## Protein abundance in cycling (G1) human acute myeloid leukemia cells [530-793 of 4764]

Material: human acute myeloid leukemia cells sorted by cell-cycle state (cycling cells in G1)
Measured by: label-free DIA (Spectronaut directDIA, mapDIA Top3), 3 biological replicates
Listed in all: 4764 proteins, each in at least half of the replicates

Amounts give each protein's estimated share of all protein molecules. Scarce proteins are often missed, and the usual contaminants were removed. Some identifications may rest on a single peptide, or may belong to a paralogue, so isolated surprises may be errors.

rank	gene	protein	abundance (%)
530	PEX3	Peroxisomal biogenesis factor 3	0.033
531	NDRG1	Protein NDRG1	0.033
532	RCC1	Regulator of chromosome condensation	0.032
533	PLEK	Pleckstrin	0.032
534	CAD	Multifunctional protein CAD	0.032
535	PPP1CC	Serine/threonine-protein phosphatase PP1-gamma catalytic subunit	0.032
536	EIF3C	Eukaryotic translation initiation factor 3 subunit C	0.032
537	GLOD4	Glyoxalase domain-containing protein 4	0.032
538	PFKL	ATP-dependent 6-phosphofructokinase, liver type	0.032
539	PUF60	Poly(U)-binding-splicing factor PUF60	0.032
540	U2AF1	Splicing factor U2AF 35 kDa subunit	0.032
541	EIF2S1	Eukaryotic translation initiation factor 2 subunit 1	0.032
542	SRM	Spermidine synthase	0.032
543	SEC61A1	Protein transport protein Sec61 subunit alpha isoform 1	0.032
544	PDIA4	Protein disulfide-isomerase A4	0.032
545	TFAM	Transcription factor A, mitochondrial	0.032
546	RBBP4	Histone-binding protein RBBP4	0.032
547	CLTC	Clathrin heavy chain 1	0.032
548	PSMD8	26S proteasome non-ATPase regulatory subunit 8	0.032
549	SAFB2	Scaffold attachment factor B2	0.032
550	CTBP2	C-terminal-binding protein 2	0.031
551	MRTO4	mRNA turnover protein 4 homolog	0.031
552	LAMP1	Lysosome-associated membrane glycoprotein 1	0.031
553	LRPPRC	Leucine-rich PPR motif-containing protein, mitochondrial	0.031
554	TPT1	Translationally-controlled tumor protein	0.031
555	TOP1	DNA topoisomerase 1	0.031
556	NME1	Nucleoside diphosphate kinase A	0.031
557	TTLL12	Tubulin--tyrosine ligase-like protein 12	0.031
558	TPD52L2	Tumor protein D54	0.031
559	DDB1	DNA damage-binding protein 1	0.031
560	ZNF280C	Zinc finger protein 280C	0.031
561	MOGS	Mannosyl-oligosaccharide glucosidase	0.031
562	CHCHD2	Coiled-coil-helix-coiled-coil-helix domain-containing protein 2	0.031
563	FKBP4	Peptidyl-prolyl cis-trans isomerase FKBP4	0.031
564	ACTR3	Actin-related protein 3	0.03
565	NIPSNAP1	Protein NipSnap homolog 1	0.03
566	HARS1	Histidine--tRNA ligase, cytoplasmic	0.03
567	KARS1	Lysine--tRNA ligase	0.03
568	EIF3E	Eukaryotic translation initiation factor 3 subunit E	0.03
569	DDX21	Nucleolar RNA helicase 2	0.03
570	MATR3	Matrin-3	0.03
571	SNX2	Sorting nexin-2	0.03
572	KCNAB2	Voltage-gated potassium channel subunit beta-2	0.03
573	SMC1A	Structural maintenance of chromosomes protein 1A	0.03
574	RPN2	Dolichyl-diphosphooligosaccharide--protein glycosyltransferase subunit 2	0.03
575	TMEM43	Transmembrane protein 43	0.03
576	NUDT5	ADP-sugar pyrophosphatase	0.03
577	HMGB3	High mobility group protein B3	0.03
578	SERPINB6	Serpin B6	0.03
579	GALK1	Galactokinase	0.03
580	MTCH2	Mitochondrial carrier homolog 2	0.03
581	IQGAP1	Ras GTPase-activating-like protein IQGAP1	0.03
582	PPIF	Peptidyl-prolyl cis-trans isomerase F, mitochondrial	0.03
583	SF3A1	Splicing factor 3A subunit 1	0.03
584	SEPTIN9	Septin-9	0.03
585	TOP2B	DNA topoisomerase 2-beta	0.03
586	GDI2	Rab GDP dissociation inhibitor beta	0.03
587	RPS15	Small ribosomal subunit protein uS19	0.03
588	MBOAT7	Membrane-bound acylglycerophosphatidylinositol O-acyltransferase MBOAT7	0.029
589	ACLY	ATP-citrate synthase	0.029
590	PSMB2	Proteasome subunit beta type-2	0.029
591	CDK6	Cyclin-dependent kinase 6	0.029
592	WDR1	WD repeat-containing protein 1	0.029
593	SFXN1	Sideroflexin-1	0.029
594	OTUB1	Ubiquitin thioesterase OTUB1	0.029
595	RAB10	Ras-related protein Rab-10	0.029
596	BZW2	eIF5-mimic protein 1	0.029
597	TLN1	Talin-1	0.029
598	HNRNPDL	Heterogeneous nuclear ribonucleoprotein D-like	0.029
599	DCK	Deoxycytidine kinase	0.029
600	PSMD3	26S proteasome non-ATPase regulatory subunit 3	0.029
601	SRRT	Serrate RNA effector molecule homolog	0.028
602	YARS1	Tyrosine--tRNA ligase, cytoplasmic	0.028
603	SASH3	SAM and SH3 domain-containing protein 3	0.028
604	NUP210	Nuclear pore membrane glycoprotein 210	0.028
605	SSB	Lupus La protein	0.028
606	BZW1	eIF5-mimic protein 2	0.028
607	CCT2	T-complex protein 1 subunit beta	0.028
608	NARS1	Asparagine--tRNA ligase, cytoplasmic	0.028
609	EIF3A	Eukaryotic translation initiation factor 3 subunit A	0.028
610	PCNP	PEST proteolytic signal-containing nuclear protein	0.028
611	SAR1A	Small COPII coat GTPase SAR1A	0.028
612	DLAT	Dihydrolipoyllysine-residue acetyltransferase component of pyruvate dehydrogenase complex, mitochondrial	0.028
613	EIF3H	Eukaryotic translation initiation factor 3 subunit H	0.028
614	CD44	CD44 antigen	0.028
615	FERMT3	Fermitin family homolog 3	0.028
616	ACTL6A	Actin-like protein 6A	0.028
617	FAM136A	Protein FAM136A	0.028
618	SNRPA1	U2 small nuclear ribonucleoprotein A'	0.028
619	ATP6V1B2	V-type proton ATPase subunit B, brain isoform	0.028
620	ANP32B	Acidic leucine-rich nuclear phosphoprotein 32 family member B	0.028
621	DYNC1H1	Cytoplasmic dynein 1 heavy chain 1	0.028
622	GATD3	Glutamine amidotransferase-like class 1 domain-containing protein 3, mitochondrial	0.028
623	SSR1	Translocon-associated protein subunit alpha	0.028
624	HYOU1	Hypoxia up-regulated protein 1	0.028
625	CRKL	Crk-like protein	0.027
626	ERGIC1	Endoplasmic reticulum-Golgi intermediate compartment protein 1	0.027
627	ACADS	Short-chain specific acyl-CoA dehydrogenase, mitochondrial	0.027
628	CUTA	Protein CutA	0.027
629	DAZAP1	DAZ-associated protein 1	0.027
630	PDLIM1	PDZ and LIM domain protein 1	0.027
631	BCAP31	B-cell receptor-associated protein 31	0.027
632	RSL1D1	Ribosomal L1 domain-containing protein 1	0.027
633	NDUFA13	NADH dehydrogenase [ubiquinone] 1 alpha subcomplex subunit 13	0.027
634	DKC1	H/ACA ribonucleoprotein complex subunit DKC1	0.027
635	EIF4E	Eukaryotic translation initiation factor 4E	0.027
636	ENSA	Alpha-endosulfine	0.027
637	UBA2	SUMO-activating enzyme subunit 2	0.027
638	NIPSNAP3A	Protein NipSnap homolog 3A	0.027
639	TARDBP	TAR DNA-binding protein 43	0.027
640	SMARCB1	SWI/SNF-related matrix-associated actin-dependent regulator of chromatin subfamily B member 1	0.027
641	PRMT5	Protein arginine N-methyltransferase 5	0.027
642	SEPTIN7	Septin-7	0.027
643	RPA3	Replication protein A 14 kDa subunit	0.027
644	ESYT1	Extended synaptotagmin-1	0.027
645	PSMD14	26S proteasome non-ATPase regulatory subunit 14	0.027
646	MGST2	Microsomal glutathione S-transferase 2	0.026
647	LSM2	U6 snRNA-associated Sm-like protein LSm2	0.026
648	CLTA	Clathrin light chain A	0.026
649	SEPTIN11	Septin-11	0.026
650	CD74	HLA class II histocompatibility antigen gamma chain	0.026
651	TAPBP	Tapasin	0.026
652	NIT2	Omega-amidase NIT2	0.026
653	RBM12	RNA-binding protein 12	0.026
654	GRB2	Growth factor receptor-bound protein 2	0.026
655	CBX1	Chromobox protein homolog 1	0.026
656	SF3A3	Splicing factor 3A subunit 3	0.026
657	STIP1	Stress-induced-phosphoprotein 1	0.026
658	DCTPP1	dCTP pyrophosphatase 1	0.026
659	HM13	Signal peptide peptidase	0.026
660	ARHGEF1	Rho guanine nucleotide exchange factor 1	0.026
661	HSPA4	Heat shock 70 kDa protein 4	0.026
662	HLA-E	HLA class I histocompatibility antigen, alpha chain E	0.026
663	TOR1AIP1	Torsin-1A-interacting protein 1	0.026
664	TUBA3C/TUBA3D	Tubulin alpha-3C chain	0.026
665	ANP32E	Acidic leucine-rich nuclear phosphoprotein 32 family member E	0.026
666	GNAI2	Guanine nucleotide-binding protein G(i) subunit alpha-2	0.026
667	IMMT	MICOS complex subunit MIC60	0.026
668	LAP3	Cytosol aminopeptidase	0.026
669	LYPLA1	Acyl-protein thioesterase 1	0.026
670	CDV3	Protein CDV3 homolog	0.026
671	TSPO	Translocator protein	0.026
672	DECR1	2,4-dienoyl-CoA reductase [(3E)-enoyl-CoA-producing], mitochondrial	0.026
673	ARHGAP1	Rho GTPase-activating protein 1	0.026
674	PSMD4	26S proteasome non-ATPase regulatory subunit 4	0.026
675	DNAJC8	DnaJ homolog subfamily C member 8	0.026
676	ADAR	Double-stranded RNA-specific adenosine deaminase	0.026
677	FANCI	Fanconi anemia group I protein	0.026
678	TXNDC12	Thioredoxin domain-containing protein 12	0.026
679	TCEA1	Transcription elongation factor A protein 1	0.026
680	PDAP1	28 kDa heat- and acid-stable phosphoprotein	0.025
681	NDUFB4	NADH dehydrogenase [ubiquinone] 1 beta subcomplex subunit 4	0.025
682	RBM8A	RNA-binding protein 8A	0.025
683	BACC1	BPTF-associated chromatin complex component 1	0.025
684	BID	BH3-interacting domain death agonist	0.025
685	QDPR	Dihydropteridine reductase	0.025
686	NPEPPS	Puromycin-sensitive aminopeptidase	0.025
687	SUCLG1	Succinate--CoA ligase [ADP/GDP-forming] subunit alpha, mitochondrial	0.025
688	NOP58	Nucleolar protein 58	0.025
689	NDUFS2	NADH dehydrogenase [ubiquinone] iron-sulfur protein 2, mitochondrial	0.025
690	HEBP2	Heme-binding protein 2	0.025
691	LGALS3BP	Galectin-3-binding protein	0.025
692	UGGT1	UDP-glucose:glycoprotein glucosyltransferase 1	0.025
693	NDUFV2	NADH dehydrogenase [ubiquinone] flavoprotein 2, mitochondrial	0.025
694	ELMO1	Engulfment and cell motility protein 1	0.025
695	G6PD	Glucose-6-phosphate 1-dehydrogenase	0.025
696	CSE1L	Exportin-2	0.025
697	CYC1	Cytochrome c1, heme protein, mitochondrial	0.025
698	RPA2	Replication protein A 32 kDa subunit	0.025
699	ELOB	Elongin-B	0.025
700	SELENOH	Selenoprotein H	0.024
701	RPL32	Large ribosomal subunit protein eL32	0.024
702	CPT1A	Carnitine O-palmitoyltransferase 1, liver isoform	0.024
703	SF3B6	Splicing factor 3B subunit 6	0.024
704	CAPZA2	F-actin-capping protein subunit alpha-2	0.024
705	NDUFB10	NADH dehydrogenase [ubiquinone] 1 beta subcomplex subunit 10	0.024
706	UBE2K	Ubiquitin-conjugating enzyme E2 K	0.024
707	SEC22B	Vesicle-trafficking protein SEC22b	0.024
708	RPL36A/RPL36AL	Large ribosomal subunit protein eL42	0.024
709	PSMC6	26S proteasome regulatory subunit 10B	0.024
710	TMX1	Thioredoxin-related transmembrane protein 1	0.024
711	PPP1CA	Serine/threonine-protein phosphatase PP1-alpha catalytic subunit	0.024
712	HACD3	Very-long-chain (3R)-3-hydroxyacyl-CoA dehydratase 3	0.024
713	PFAS	Phosphoribosylformylglycinamidine synthase	0.024
714	MLEC	Malectin	0.024
715	UBE2M	NEDD8-conjugating enzyme Ubc12	0.024
716	SARS1	Serine--tRNA ligase, cytoplasmic	0.024
717	PRPF8	Pre-mRNA-processing-splicing factor 8	0.024
718	ABCE1	ATP-binding cassette sub-family E member 1	0.024
719	LGALS9	Galectin-9	0.023
720	PTPRC	Receptor-type tyrosine-protein phosphatase C	0.023
721	CYFIP2	Cytoplasmic FMR1-interacting protein 2	0.023
722	DNAJC9	DnaJ homolog subfamily C member 9	0.023
723	CORO1B	Coronin-1B	0.023
724	SNX5	Sorting nexin-5	0.023
725	PSMB9	Proteasome subunit beta type-9	0.023
726	EIF2S2	Eukaryotic translation initiation factor 2 subunit 2	0.023
727	TXNL1	Thioredoxin-like protein 1	0.023
728	PSMA3	Proteasome subunit alpha type-3	0.023
729	PSMA2	Proteasome subunit alpha type-2	0.023
730	PSMC4	26S proteasome regulatory subunit 6B	0.023
731	EIF4G2	Eukaryotic translation initiation factor 4 gamma 2	0.023
732	GFUS	GDP-L-fucose synthase	0.023
733	PPAT	Amidophosphoribosyltransferase	0.023
734	TES	Testin	0.023
735	UQCRC1	Cytochrome b-c1 complex subunit 1, mitochondrial	0.023
736	SEC61B	Protein transport protein Sec61 subunit beta	0.023
737	RAD23B	UV excision repair protein RAD23 homolog B	0.023
738	NDUFV1	NADH dehydrogenase [ubiquinone] flavoprotein 1, mitochondrial	0.023
739	ERMP1	Endoplasmic reticulum metallopeptidase 1	0.023
740	DBI	Acyl-CoA-binding protein	0.023
741	GAR1	H/ACA ribonucleoprotein complex subunit 1	0.023
742	NOLC1	Nucleolar and coiled-body phosphoprotein 1	0.023
743	EZR	Ezrin	0.023
744	SSR4	Translocon-associated protein subunit delta	0.023
745	LETM1	Mitochondrial proton/calcium exchanger protein	0.023
746	LARS1	Leucine--tRNA ligase, cytoplasmic	0.023
747	TWF2	Twinfilin-2	0.023
748	TARS1	Threonine--tRNA ligase 1, cytoplasmic	0.023
749	ABI1	Abl interactor 1	0.023
750	XRN2	5'-3' exoribonuclease 2	0.023
751	ACSS1	Acetyl-coenzyme A synthetase 2-like, mitochondrial	0.023
752	AP3S1	AP-3 complex subunit sigma-1	0.023
753	CTSB	Cathepsin B	0.023
754	SMARCA5	SWI/SNF-related matrix-associated actin-dependent regulator of chromatin subfamily A member 5	0.023
755	PSMG2	Proteasome assembly chaperone 2	0.022
756	NOP56	Nucleolar protein 56	0.022
757	GCA	Grancalcin	0.022
758	GSS	Glutathione synthetase	0.022
759	DDX1	ATP-dependent RNA helicase DDX1	0.022
760	SUCLA2	Succinate--CoA ligase [ADP-forming] subunit beta, mitochondrial	0.022
761	HDGFL2	Hepatoma-derived growth factor-related protein 2	0.022
762	CPSF7	Cleavage and polyadenylation specificity factor subunit 7	0.022
763	PSMB7	Proteasome subunit beta type-7	0.022
764	GMPS	GMP synthase [glutamine-hydrolyzing]	0.022
765	COPB2	Coatomer subunit beta'	0.022
766	ACTR1B	Beta-centractin	0.022
767	CD47	Leukocyte surface antigen CD47	0.022
768	AVEN	Cell death regulator Aven	0.022
769	LSM6	U6 snRNA-associated Sm-like protein LSm6	0.022
770	PSMD13	26S proteasome non-ATPase regulatory subunit 13	0.022
771	FAM98B	Protein FAM98B	0.022
772	HSPA4L	Heat shock 70 kDa protein 4L	0.022
773	THYN1	Thymocyte nuclear protein 1	0.022
774	CCT6A	T-complex protein 1 subunit zeta	0.022
775	ADSS2	Adenylosuccinate synthetase isozyme 2	0.022
776	CNPY2	Protein canopy homolog 2	0.022
777	ALDH5A1	Succinate-semialdehyde dehydrogenase, mitochondrial	0.022
778	IMPA1	Inositol monophosphatase 1	0.022
779	RNASEH2C	Ribonuclease H2 subunit C	0.022
780	SMARCA2	SWI/SNF-related matrix-associated actin-dependent regulator of chromatin subfamily A member 2	0.022
781	BAX	Apoptosis regulator BAX	0.022
782	FARSA	Phenylalanine--tRNA ligase alpha subunit	0.022
783	GLRX	Glutaredoxin-1	0.022
784	TMOD3	Tropomodulin-3	0.022
785	AP1M1	AP-1 complex subunit mu-1	0.022
786	HLA-DRA	HLA class II histocompatibility antigen, DR alpha chain	0.021
787	NHP2	H/ACA ribonucleoprotein complex subunit 2	0.021
788	ARL8A	ADP-ribosylation factor-like protein 8A	0.021
789	EFTUD2	116 kDa U5 small nuclear ribonucleoprotein component	0.021
790	RAB32	Ras-related protein Rab-32	0.021
791	AIFM1	Apoptosis-inducing factor 1, mitochondrial	0.021
792	MYH11	Myosin-11	0.021
793	SEC11A	Signal peptidase complex catalytic subunit SEC11A	0.021